Proteome of Saccharomyces cerevisiae CEN.PK113-7D growing exponentially on glucose in aerobic batch bioreactors [1-209 of 1466]

The laboratory yeast strain CEN.PK113-7D was grown aerobically in pH-controlled batch bioreactors on a defined mineral medium with glucose as the only carbon source and urea as the nitrogen source. Whole cells were harvested in exponential growth and their proteins quantified by label-free shotgun mass spectrometry. At high glucose, S. cerevisiae ferments sugar to ethanol even when oxygen is plentiful (the Crabtree effect), and glucose represses the use of other carbon sources. This strain carries a known mutation in the adenylate cyclase gene CYR1.

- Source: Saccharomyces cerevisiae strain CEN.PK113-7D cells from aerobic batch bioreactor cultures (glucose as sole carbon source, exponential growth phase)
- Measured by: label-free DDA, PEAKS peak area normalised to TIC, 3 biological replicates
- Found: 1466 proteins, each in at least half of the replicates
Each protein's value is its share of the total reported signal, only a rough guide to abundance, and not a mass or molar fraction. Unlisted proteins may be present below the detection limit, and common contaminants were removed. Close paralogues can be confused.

{"Rank": 1, "Symbol": "TEF1", "Protein name": "Elongation factor 1-alpha", "Abundance (%)": 6.3}
{"Rank": 2, "Symbol": "PDC1", "Protein name": "Pyruvate decarboxylase isozyme 1", "Abundance (%)": 4.6}
{"Rank": 3, "Symbol": "ENO2", "Protein name": "Enolase 2", "Abundance (%)": 3.6}
{"Rank": 4, "Symbol": "MET6", "Protein name": "5-methyltetrahydropteroyltriglutamate--homocysteine methyltransferase", "Abundance (%)": 3.3}
{"Rank": 5, "Symbol": "PGK1", "Protein name": "Phosphoglycerate kinase", "Abundance (%)": 2.8}
{"Rank": 6, "Symbol": "FBA1", "Protein name": "Fructose-bisphosphate aldolase", "Abundance (%)": 2.7}
{"Rank": 7, "Symbol": "EFT1", "Protein name": "Elongation factor 2", "Abundance (%)": 2}
{"Rank": 8, "Symbol": "MET17", "Protein name": "Homocysteine/cysteine synthase", "Abundance (%)": 2}
{"Rank": 9, "Symbol": "EFB1", "Protein name": "Elongation factor 1-beta", "Abundance (%)": 1.7}
{"Rank": 10, "Symbol": "CDC19", "Protein name": "Pyruvate kinase 1", "Abundance (%)": 1.7}
{"Rank": 11, "Symbol": "TDH3", "Protein name": "Glyceraldehyde-3-phosphate dehydrogenase 3", "Abundance (%)": 1.6}
{"Rank": 12, "Symbol": "GPM1", "Protein name": "Phosphoglycerate mutase 1", "Abundance (%)": 1.5}
{"Rank": 13, "Symbol": "YEF3", "Protein name": "Elongation factor 3A", "Abundance (%)": 1.4}
{"Rank": 14, "Symbol": "ADK1", "Protein name": "Adenylate kinase", "Abundance (%)": 1.3}
{"Rank": 15, "Symbol": "SAH1", "Protein name": "Adenosylhomocysteinase", "Abundance (%)": 1.3}
{"Rank": 16, "Symbol": "ACT1", "Protein name": "Actin", "Abundance (%)": 1.1}
{"Rank": 17, "Symbol": "SHM2", "Protein name": "Serine hydroxymethyltransferase, cytosolic", "Abundance (%)": 1}
{"Rank": 18, "Symbol": "CPR1", "Protein name": "Peptidyl-prolyl cis-trans isomerase", "Abundance (%)": 1}
{"Rank": 19, "Symbol": "SOD1", "Protein name": "Superoxide dismutase [Cu-Zn]", "Abundance (%)": 0.97}
{"Rank": 20, "Symbol": "SSA2", "Protein name": "Heat shock protein SSA2", "Abundance (%)": 0.92}
{"Rank": 21, "Symbol": "SSE1", "Protein name": "Heat shock protein homolog SSE1", "Abundance (%)": 0.9}
{"Rank": 22, "Symbol": "RPS17B", "Protein name": "Small ribosomal subunit protein eS17B", "Abundance (%)": 0.73}
{"Rank": 23, "Symbol": "PAB1", "Protein name": "Polyadenylate-binding protein, cytoplasmic and nuclear", "Abundance (%)": 0.72}
{"Rank": 24, "Symbol": "TPI1", "Protein name": "Triosephosphate isomerase", "Abundance (%)": 0.69}
{"Rank": 25, "Symbol": "ACB1", "Protein name": "Acyl-CoA-binding protein", "Abundance (%)": 0.68}
{"Rank": 26, "Symbol": "SAM2", "Protein name": "S-adenosylmethionine synthase 2", "Abundance (%)": 0.68}
{"Rank": 27, "Symbol": "RPS6B", "Protein name": "Small ribosomal subunit protein eS6B", "Abundance (%)": 0.63}
{"Rank": 28, "Symbol": "STM1", "Protein name": "Suppressor protein STM1", "Abundance (%)": 0.62}
{"Rank": 29, "Symbol": "RPL39", "Protein name": "Large ribosomal subunit protein eL39", "Abundance (%)": 0.57}
{"Rank": 30, "Symbol": "EGD2", "Protein name": "Nascent polypeptide-associated complex subunit alpha", "Abundance (%)": 0.54}
{"Rank": 31, "Symbol": "DLD3", "Protein name": "D-2-hydroxyglutarate--pyruvate transhydrogenase DLD3", "Abundance (%)": 0.54}
{"Rank": 32, "Symbol": "ADH1", "Protein name": "Alcohol dehydrogenase 1", "Abundance (%)": 0.52}
{"Rank": 33, "Symbol": "ALD6", "Protein name": "Magnesium-activated aldehyde dehydrogenase, cytosolic", "Abundance (%)": 0.52}
{"Rank": 34, "Symbol": "SAM1", "Protein name": "S-adenosylmethionine synthase 1", "Abundance (%)": 0.52}
{"Rank": 35, "Symbol": "POR1", "Protein name": "Non-selective voltage-gated ion channel 1", "Abundance (%)": 0.5}
{"Rank": 36, "Symbol": "ACO1", "Protein name": "Aconitate hydratase, mitochondrial", "Abundance (%)": 0.48}
{"Rank": 37, "Symbol": "TKL1", "Protein name": "Transketolase 1", "Abundance (%)": 0.48}
{"Rank": 38, "Symbol": "ILV5", "Protein name": "Ketol-acid reductoisomerase, mitochondrial", "Abundance (%)": 0.47}
{"Rank": 39, "Symbol": "RPS4B", "Protein name": "Small ribosomal subunit protein eS4B", "Abundance (%)": 0.47}
{"Rank": 40, "Symbol": "ATP2", "Protein name": "ATP synthase subunit beta, mitochondrial", "Abundance (%)": 0.43}
{"Rank": 41, "Symbol": "IPP1", "Protein name": "Inorganic pyrophosphatase", "Abundance (%)": 0.43}
{"Rank": 42, "Symbol": "SSC1", "Protein name": "Import motor subunit, mitochondrial", "Abundance (%)": 0.42}
{"Rank": 43, "Symbol": "RPL2B", "Protein name": "Large ribosomal subunit protein uL2B", "Abundance (%)": 0.42}
{"Rank": 44, "Symbol": "HOM2", "Protein name": "Aspartate-semialdehyde dehydrogenase", "Abundance (%)": 0.42}
{"Rank": 45, "Symbol": "TIF1", "Protein name": "ATP-dependent RNA helicase eIF4A", "Abundance (%)": 0.4}
{"Rank": 46, "Symbol": "RPL12B", "Protein name": "Large ribosomal subunit protein uL11B", "Abundance (%)": 0.4}
{"Rank": 47, "Symbol": "RPP2A", "Protein name": "Large ribosomal subunit protein P2A", "Abundance (%)": 0.39}
{"Rank": 48, "Symbol": "RPP1B", "Protein name": "Large ribosomal subunit protein P1B", "Abundance (%)": 0.38}
{"Rank": 49, "Symbol": "SGT2", "Protein name": "Small glutamine-rich tetratricopeptide repeat-containing protein 2", "Abundance (%)": 0.38}
{"Rank": 50, "Symbol": "AHP1", "Protein name": "Peroxiredoxin AHP1", "Abundance (%)": 0.37}
{"Rank": 51, "Symbol": "RPS0B", "Protein name": "Small ribosomal subunit protein uS2B", "Abundance (%)": 0.37}
{"Rank": 52, "Symbol": "HYP2", "Protein name": "Eukaryotic translation initiation factor 5A-1", "Abundance (%)": 0.37}
{"Rank": 53, "Symbol": "ILV2", "Protein name": "Acetolactate synthase catalytic subunit, mitochondrial", "Abundance (%)": 0.36}
{"Rank": 54, "Symbol": "LYS9", "Protein name": "Saccharopine dehydrogenase [NADP(+), L-glutamate-forming]", "Abundance (%)": 0.35}
{"Rank": 55, "Symbol": "RPL35B", "Protein name": "Large ribosomal subunit protein uL29B", "Abundance (%)": 0.35}
{"Rank": 56, "Symbol": "HXK2", "Protein name": "Hexokinase-2", "Abundance (%)": 0.34}
{"Rank": 57, "Symbol": "RPL19B", "Protein name": "Large ribosomal subunit protein eL19", "Abundance (%)": 0.33}
{"Rank": 58, "Symbol": "ZEO1", "Protein name": "Protein ZEO1", "Abundance (%)": 0.33}
{"Rank": 59, "Symbol": "ADE3", "Protein name": "C-1-tetrahydrofolate synthase, cytoplasmic", "Abundance (%)": 0.32}
{"Rank": 60, "Symbol": "HSP60", "Protein name": "Heat shock protein 60, mitochondrial", "Abundance (%)": 0.32}
{"Rank": 61, "Symbol": "RPP0", "Protein name": "Large ribosomal subunit protein uL10", "Abundance (%)": 0.32}
{"Rank": 62, "Symbol": "RPS24B", "Protein name": "Small ribosomal subunit protein eS24B", "Abundance (%)": 0.32}
{"Rank": 63, "Symbol": "MET5", "Protein name": "Sulfite reductase [NADPH] subunit beta", "Abundance (%)": 0.32}
{"Rank": 64, "Symbol": "CIT1", "Protein name": "Citrate synthase, mitochondrial", "Abundance (%)": 0.32}
{"Rank": 65, "Symbol": "ACS2", "Protein name": "Acetyl-coenzyme A synthetase 2", "Abundance (%)": 0.31}
{"Rank": 66, "Symbol": "ILV3", "Protein name": "Dihydroxy-acid dehydratase, mitochondrial", "Abundance (%)": 0.31}
{"Rank": 67, "Symbol": "ACH1", "Protein name": "Acetyl-CoA hydrolase", "Abundance (%)": 0.3}
{"Rank": 68, "Symbol": "GDH1", "Protein name": "NADP-specific glutamate dehydrogenase 1", "Abundance (%)": 0.3}
{"Rank": 69, "Symbol": "ADO1", "Protein name": "Adenosine kinase", "Abundance (%)": 0.3}
{"Rank": 70, "Symbol": "HRI1", "Protein name": "Protein HRI1", "Abundance (%)": 0.29}
{"Rank": 71, "Symbol": "STI1", "Protein name": "Heat shock protein STI1", "Abundance (%)": 0.29}
{"Rank": 72, "Symbol": "TSA1", "Protein name": "Peroxiredoxin TSA1", "Abundance (%)": 0.29}
{"Rank": 73, "Symbol": "HIS4", "Protein name": "Histidine biosynthesis trifunctional protein", "Abundance (%)": 0.29}
{"Rank": 74, "Symbol": "RPS27A", "Protein name": "Small ribosomal subunit protein eS27A", "Abundance (%)": 0.28}
{"Rank": 75, "Symbol": "ADE57", "Protein name": "Bifunctional purine biosynthetic protein ADE5,7", "Abundance (%)": 0.28}
{"Rank": 76, "Symbol": "PGI1", "Protein name": "Glucose-6-phosphate isomerase", "Abundance (%)": 0.27}
{"Rank": 77, "Symbol": "LYS20", "Protein name": "Homocitrate synthase, cytosolic isozyme", "Abundance (%)": 0.27}
{"Rank": 78, "Symbol": "RPS8B", "Protein name": "Small ribosomal subunit protein eS8B", "Abundance (%)": 0.27}
{"Rank": 79, "Symbol": "RPS9B", "Protein name": "Small ribosomal subunit protein uS4B", "Abundance (%)": 0.27}
{"Rank": 80, "Symbol": "CDC48", "Protein name": "Cell division control protein 48", "Abundance (%)": 0.27}
{"Rank": 81, "Symbol": "FAS2", "Protein name": "Fatty acid synthase subunit alpha", "Abundance (%)": 0.26}
{"Rank": 82, "Symbol": "VMA2", "Protein name": "V-type proton ATPase subunit B", "Abundance (%)": 0.25}
{"Rank": 83, "Symbol": "ADE17", "Protein name": "Bifunctional purine biosynthesis protein ADE17", "Abundance (%)": 0.25}
{"Rank": 84, "Symbol": "RPP2B", "Protein name": "Large ribosomal subunit protein P2B", "Abundance (%)": 0.24}
{"Rank": 85, "Symbol": "URA2", "Protein name": "Multifunctional protein URA2", "Abundance (%)": 0.24}
{"Rank": 86, "Symbol": "ASC1", "Protein name": "Small ribosomal subunit protein RACK1", "Abundance (%)": 0.24}
{"Rank": 87, "Symbol": "CYS3", "Protein name": "Cystathionine gamma-lyase", "Abundance (%)": 0.23}
{"Rank": 88, "Symbol": "KRS1", "Protein name": "Lysine--tRNA ligase, cytoplasmic", "Abundance (%)": 0.23}
{"Rank": 89, "Symbol": "RPS21B", "Protein name": "Small ribosomal subunit protein eS21B", "Abundance (%)": 0.23}
{"Rank": 90, "Symbol": "SSB2", "Protein name": "Ribosome-associated molecular chaperone SSB2", "Abundance (%)": 0.23}
{"Rank": 91, "Symbol": "RPS26B", "Protein name": "Small ribosomal subunit protein eS26B", "Abundance (%)": 0.22}
{"Rank": 92, "Symbol": "MET3", "Protein name": "Sulfate adenylyltransferase", "Abundance (%)": 0.22}
{"Rank": 93, "Symbol": "FPR1", "Protein name": "FK506-binding protein 1", "Abundance (%)": 0.22}
{"Rank": 94, "Symbol": "SCP160", "Protein name": "Protein SCP160", "Abundance (%)": 0.22}
{"Rank": 95, "Symbol": "LEU1", "Protein name": "3-isopropylmalate dehydratase", "Abundance (%)": 0.21}
{"Rank": 96, "Symbol": "TMA19", "Protein name": "Translationally-controlled tumor protein homolog", "Abundance (%)": 0.21}
{"Rank": 97, "Symbol": "SSB1", "Protein name": "Ribosome-associated molecular chaperone SSB1", "Abundance (%)": 0.21}
{"Rank": 98, "Symbol": "ADE6", "Protein name": "Phosphoribosylformylglycinamidine synthase", "Abundance (%)": 0.21}
{"Rank": 99, "Symbol": "RPS18B", "Protein name": "Small ribosomal subunit protein uS13B", "Abundance (%)": 0.21}
{"Rank": 100, "Symbol": "YHB1", "Protein name": "Flavohemoprotein", "Abundance (%)": 0.21}
{"Rank": 101, "Symbol": "MAE1", "Protein name": "NAD-dependent malic enzyme, mitochondrial", "Abundance (%)": 0.21}
{"Rank": 102, "Symbol": "SES1", "Protein name": "Serine--tRNA ligase, cytoplasmic", "Abundance (%)": 0.21}
{"Rank": 103, "Symbol": "ACC1", "Protein name": "Acetyl-CoA carboxylase", "Abundance (%)": 0.2}
{"Rank": 104, "Symbol": "PDI1", "Protein name": "Protein disulfide-isomerase", "Abundance (%)": 0.2}
{"Rank": 105, "Symbol": "RPL37A", "Protein name": "Large ribosomal subunit protein eL37A", "Abundance (%)": 0.2}
{"Rank": 106, "Symbol": "FAS1", "Protein name": "Fatty acid synthase subunit beta", "Abundance (%)": 0.2}
{"Rank": 107, "Symbol": "RPL28", "Protein name": "Large ribosomal subunit protein uL15", "Abundance (%)": 0.19}
{"Rank": 108, "Symbol": "ATP1", "Protein name": "ATP synthase subunit alpha, mitochondrial", "Abundance (%)": 0.19}
{"Rank": 109, "Symbol": "ATP14", "Protein name": "ATP synthase subunit H, mitochondrial", "Abundance (%)": 0.19}
{"Rank": 110, "Symbol": "RPL3", "Protein name": "Large ribosomal subunit protein uL3", "Abundance (%)": 0.19}
{"Rank": 111, "Symbol": "DLD1", "Protein name": "D-lactate dehydrogenase [cytochrome] 1, mitochondrial", "Abundance (%)": 0.19}
{"Rank": 112, "Symbol": "EAP1", "Protein name": "Protein EAP1", "Abundance (%)": 0.19}
{"Rank": 113, "Symbol": "KAR2", "Protein name": "Endoplasmic reticulum chaperone BiP", "Abundance (%)": 0.18}
{"Rank": 114, "Symbol": "RPS12", "Protein name": "Small ribosomal subunit protein eS12", "Abundance (%)": 0.18}
{"Rank": 115, "Symbol": "SSA1", "Protein name": "Heat shock protein SSA1", "Abundance (%)": 0.18}
{"Rank": 116, "Symbol": "LPD1", "Protein name": "Dihydrolipoyl dehydrogenase, mitochondrial", "Abundance (%)": 0.18}
{"Rank": 117, "Symbol": "RPL27A", "Protein name": "Large ribosomal subunit protein eL27A", "Abundance (%)": 0.18}
{"Rank": 118, "Symbol": "GCV3", "Protein name": "Glycine cleavage system H protein, mitochondrial", "Abundance (%)": 0.18}
{"Rank": 119, "Symbol": "CPA2", "Protein name": "Carbamoyl phosphate synthase arginine-specific large chain", "Abundance (%)": 0.18}
{"Rank": 120, "Symbol": "DEF1", "Protein name": "RNA polymerase II degradation factor 1", "Abundance (%)": 0.18}
{"Rank": 121, "Symbol": "ACO2", "Protein name": "Homocitrate dehydratase, mitochondrial", "Abundance (%)": 0.18}
{"Rank": 122, "Symbol": "RPL38", "Protein name": "Large ribosomal subunit protein eL38", "Abundance (%)": 0.18}
{"Rank": 123, "Symbol": "NSR1", "Protein name": "Nuclear localization sequence-binding protein", "Abundance (%)": 0.17}
{"Rank": 124, "Symbol": "RPL11B", "Protein name": "Large ribosomal subunit protein uL5B", "Abundance (%)": 0.17}
{"Rank": 125, "Symbol": "NSP1", "Protein name": "Nucleoporin NSP1", "Abundance (%)": 0.17}
{"Rank": 126, "Symbol": "SSZ1", "Protein name": "Ribosome-associated complex subunit SSZ1", "Abundance (%)": 0.17}
{"Rank": 127, "Symbol": "RPS5", "Protein name": "Small ribosomal subunit protein uS7", "Abundance (%)": 0.17}
{"Rank": 128, "Symbol": "VMA1", "Protein name": "V-type proton ATPase catalytic subunit A", "Abundance (%)": 0.17}
{"Rank": 129, "Symbol": "QCR2", "Protein name": "Cytochrome b-c1 complex subunit 2, mitochondrial", "Abundance (%)": 0.17}
{"Rank": 130, "Symbol": "CYS4", "Protein name": "Cystathionine beta-synthase", "Abundance (%)": 0.16}
{"Rank": 131, "Symbol": "TDH2", "Protein name": "Glyceraldehyde-3-phosphate dehydrogenase 2", "Abundance (%)": 0.16}
{"Rank": 132, "Symbol": "RPL22A", "Protein name": "Large ribosomal subunit protein eL22A", "Abundance (%)": 0.16}
{"Rank": 133, "Symbol": "AAT2", "Protein name": "Aspartate aminotransferase, cytoplasmic", "Abundance (%)": 0.16}
{"Rank": 134, "Symbol": "RPS21A", "Protein name": "Small ribosomal subunit protein eS21A", "Abundance (%)": 0.16}
{"Rank": 135, "Symbol": "RPL5", "Protein name": "Large ribosomal subunit protein uL18", "Abundance (%)": 0.16}
{"Rank": 136, "Symbol": "VAS1", "Protein name": "Valine--tRNA ligase, mitochondrial", "Abundance (%)": 0.16}
{"Rank": 137, "Symbol": "TAL1", "Protein name": "Transaldolase", "Abundance (%)": 0.15}
{"Rank": 138, "Symbol": "GND1", "Protein name": "6-phosphogluconate dehydrogenase, decarboxylating 1", "Abundance (%)": 0.15}
{"Rank": 139, "Symbol": "LYS12", "Protein name": "Homoisocitrate dehydrogenase, mitochondrial", "Abundance (%)": 0.15}
{"Rank": 140, "Symbol": "PFK1", "Protein name": "ATP-dependent 6-phosphofructokinase subunit alpha", "Abundance (%)": 0.15}
{"Rank": 141, "Symbol": "ADE13", "Protein name": "Adenylosuccinate lyase", "Abundance (%)": 0.15}
{"Rank": 142, "Symbol": "TIF3", "Protein name": "Eukaryotic translation initiation factor 4B", "Abundance (%)": 0.14}
{"Rank": 143, "Symbol": "PFK2", "Protein name": "ATP-dependent 6-phosphofructokinase subunit beta", "Abundance (%)": 0.14}
{"Rank": 144, "Symbol": "RPL31A", "Protein name": "Large ribosomal subunit protein eL31A", "Abundance (%)": 0.13}
{"Rank": 145, "Symbol": "HSP10", "Protein name": "10 kDa heat shock protein, mitochondrial", "Abundance (%)": 0.13}
{"Rank": 146, "Symbol": "MLC1", "Protein name": "Myosin light chain 1", "Abundance (%)": 0.13}
{"Rank": 147, "Symbol": "ALA1", "Protein name": "Alanine--tRNA ligase, mitochondrial", "Abundance (%)": 0.13}
{"Rank": 148, "Symbol": "RPS3", "Protein name": "Small ribosomal subunit protein uS3", "Abundance (%)": 0.13}
{"Rank": 149, "Symbol": "RPS14A", "Protein name": "Small ribosomal subunit protein uS11A", "Abundance (%)": 0.13}
{"Rank": 150, "Symbol": "CDC60", "Protein name": "Leucine--tRNA ligase, cytoplasmic", "Abundance (%)": 0.13}
{"Rank": 151, "Symbol": "SIS1", "Protein name": "Protein SIS1", "Abundance (%)": 0.13}
{"Rank": 152, "Symbol": "SBA1", "Protein name": "Co-chaperone protein SBA1", "Abundance (%)": 0.12}
{"Rank": 153, "Symbol": "YRB1", "Protein name": "Ran-specific GTPase-activating protein 1", "Abundance (%)": 0.12}
{"Rank": 154, "Symbol": "RPS10A", "Protein name": "Small ribosomal subunit protein eS10A", "Abundance (%)": 0.12}
{"Rank": 155, "Symbol": "DSK2", "Protein name": "Ubiquitin domain-containing protein DSK2", "Abundance (%)": 0.12}
{"Rank": 156, "Symbol": "NTF2", "Protein name": "Nuclear transport factor 2", "Abundance (%)": 0.12}
{"Rank": 157, "Symbol": "RPL10", "Protein name": "Large ribosomal subunit protein uL16", "Abundance (%)": 0.12}
{"Rank": 158, "Symbol": "FRS2", "Protein name": "Phenylalanine--tRNA ligase alpha subunit", "Abundance (%)": 0.12}
{"Rank": 159, "Symbol": "YMR226C", "Protein name": "NADP-dependent 3-hydroxy acid dehydrogenase", "Abundance (%)": 0.12}
{"Rank": 160, "Symbol": "APA1", "Protein name": "Protein APA1", "Abundance (%)": 0.12}
{"Rank": 161, "Symbol": "RPL23B", "Protein name": "Large ribosomal subunit protein uL14B", "Abundance (%)": 0.12}
{"Rank": 162, "Symbol": "MMF1", "Protein name": "Protein MMF1, mitochondrial", "Abundance (%)": 0.12}
{"Rank": 163, "Symbol": "HSC82", "Protein name": "ATP-dependent molecular chaperone HSC82", "Abundance (%)": 0.12}
{"Rank": 164, "Symbol": "HNT1", "Protein name": "Adenosine 5'-monophosphoramidase HNT1", "Abundance (%)": 0.11}
{"Rank": 165, "Symbol": "DED81", "Protein name": "Asparagine--tRNA ligase, cytoplasmic", "Abundance (%)": 0.11}
{"Rank": 166, "Symbol": "RPS30A", "Protein name": "Small ribosomal subunit protein eS30A", "Abundance (%)": 0.11}
{"Rank": 167, "Symbol": "GPP1", "Protein name": "Glycerol-1-phosphate phosphohydrolase 1", "Abundance (%)": 0.11}
{"Rank": 168, "Symbol": "RPS2", "Protein name": "Small ribosomal subunit protein uS5", "Abundance (%)": 0.11}
{"Rank": 169, "Symbol": "EGD1", "Protein name": "Nascent polypeptide-associated complex subunit beta-1", "Abundance (%)": 0.11}
{"Rank": 170, "Symbol": "LIA1", "Protein name": "Deoxyhypusine hydroxylase", "Abundance (%)": 0.11}
{"Rank": 171, "Symbol": "RPL32", "Protein name": "Large ribosomal subunit protein eL32", "Abundance (%)": 0.1}
{"Rank": 172, "Symbol": "RPS13", "Protein name": "Small ribosomal subunit protein uS15", "Abundance (%)": 0.1}
{"Rank": 173, "Symbol": "RPS16B", "Protein name": "Small ribosomal subunit protein uS9B", "Abundance (%)": 0.1}
{"Rank": 174, "Symbol": "RPL20B", "Protein name": "Large ribosomal subunit protein eL20B", "Abundance (%)": 0.1}
{"Rank": 175, "Symbol": "ADE2", "Protein name": "Phosphoribosylaminoimidazole carboxylase", "Abundance (%)": 0.1}
{"Rank": 176, "Symbol": "COX4", "Protein name": "Cytochrome c oxidase subunit 4, mitochondrial", "Abundance (%)": 0.1}
{"Rank": 177, "Symbol": "GRS1", "Protein name": "Glycine--tRNA ligase 1, mitochondrial", "Abundance (%)": 0.1}
{"Rank": 178, "Symbol": "HPT1", "Protein name": "Hypoxanthine-guanine phosphoribosyltransferase", "Abundance (%)": 0.1}
{"Rank": 179, "Symbol": "RPL25", "Protein name": "Large ribosomal subunit protein uL23", "Abundance (%)": 0.099}
{"Rank": 180, "Symbol": "SBP1", "Protein name": "Single-stranded nucleic acid-binding protein", "Abundance (%)": 0.097}
{"Rank": 181, "Symbol": "ASN1", "Protein name": "Asparagine synthetase [glutamine-hydrolyzing] 1", "Abundance (%)": 0.097}
{"Rank": 182, "Symbol": "TUP1", "Protein name": "General transcriptional corepressor TUP1", "Abundance (%)": 0.097}
{"Rank": 183, "Symbol": "GUA1", "Protein name": "GMP synthase [glutamine-hydrolyzing]", "Abundance (%)": 0.096}
{"Rank": 184, "Symbol": "ARO8", "Protein name": "Aromatic/aminoadipate aminotransferase 1", "Abundance (%)": 0.093}
{"Rank": 185, "Symbol": "HTB1", "Protein name": "Histone H2B.1", "Abundance (%)": 0.093}
{"Rank": 186, "Symbol": "ADE12", "Protein name": "Adenylosuccinate synthetase", "Abundance (%)": 0.093}
{"Rank": 187, "Symbol": "COF1", "Protein name": "Cofilin", "Abundance (%)": 0.093}
{"Rank": 188, "Symbol": "COR1", "Protein name": "Cytochrome b-c1 complex subunit 1, mitochondrial", "Abundance (%)": 0.092}
{"Rank": 189, "Symbol": "RPL26B", "Protein name": "Large ribosomal subunit protein uL24B", "Abundance (%)": 0.089}
{"Rank": 190, "Symbol": "ECM33", "Protein name": "Cell wall protein ECM33", "Abundance (%)": 0.089}
{"Rank": 191, "Symbol": "RPL1A", "Protein name": "Large ribosomal subunit protein uL1A", "Abundance (%)": 0.088}
{"Rank": 192, "Symbol": "YDJ1", "Protein name": "Mitochondrial protein import protein MAS5", "Abundance (%)": 0.088}
{"Rank": 193, "Symbol": "BFR1", "Protein name": "Nuclear segregation protein BFR1", "Abundance (%)": 0.087}
{"Rank": 194, "Symbol": "PSA1", "Protein name": "Mannose-1-phosphate guanyltransferase", "Abundance (%)": 0.086}
{"Rank": 195, "Symbol": "MDH1", "Protein name": "Malate dehydrogenase, mitochondrial", "Abundance (%)": 0.086}
{"Rank": 196, "Symbol": "MET10", "Protein name": "Sulfite reductase [NADPH] flavoprotein component", "Abundance (%)": 0.085}
{"Rank": 197, "Symbol": "GLN1", "Protein name": "Glutamine synthetase", "Abundance (%)": 0.085}
{"Rank": 198, "Symbol": "OYE2", "Protein name": "NADPH dehydrogenase 2", "Abundance (%)": 0.085}
{"Rank": 199, "Symbol": "LYS21", "Protein name": "Homocitrate synthase, mitochondrial", "Abundance (%)": 0.084}
{"Rank": 200, "Symbol": "ADE1", "Protein name": "Phosphoribosylaminoimidazole-succinocarboxamide synthase", "Abundance (%)": 0.083}
{"Rank": 201, "Symbol": "HRP1", "Protein name": "Nuclear polyadenylated RNA-binding protein 4", "Abundance (%)": 0.082}
{"Rank": 202, "Symbol": "LYS4", "Protein name": "Homoaconitase, mitochondrial", "Abundance (%)": 0.08}
{"Rank": 203, "Symbol": "LEU2", "Protein name": "3-isopropylmalate dehydrogenase", "Abundance (%)": 0.08}
{"Rank": 204, "Symbol": "SPE3", "Protein name": "Spermidine synthase SPE3", "Abundance (%)": 0.08}
{"Rank": 205, "Symbol": "VMA4", "Protein name": "V-type proton ATPase subunit E", "Abundance (%)": 0.08}
{"Rank": 206, "Symbol": "ADE4", "Protein name": "Amidophosphoribosyltransferase", "Abundance (%)": 0.08}
{"Rank": 207, "Symbol": "TRP5", "Protein name": "Tryptophan synthase", "Abundance (%)": 0.078}
{"Rank": 208, "Symbol": "ARO4", "Protein name": "Phospho-2-dehydro-3-deoxyheptonate aldolase, tyrosine-inhibited", "Abundance (%)": 0.078}
{"Rank": 209, "Symbol": "ALD5", "Protein name": "Aldehyde dehydrogenase 5, mitochondrial", "Abundance (%)": 0.078}

Translation elongation factors and glycolytic and fermentative enzymes, including TEF1, PDC1, ENO2, PGK1, FBA1 and TDH3, lead the list, consistent with fast fermentative growth on glucose. Enzymes of the methionine and S-adenosylmethionine cycle (MET6, MET17, SAH1, SAM1, SAM2) also rank high. Proteins were matched against the S288C reference proteome, so strain-specific sequence variants may be missed.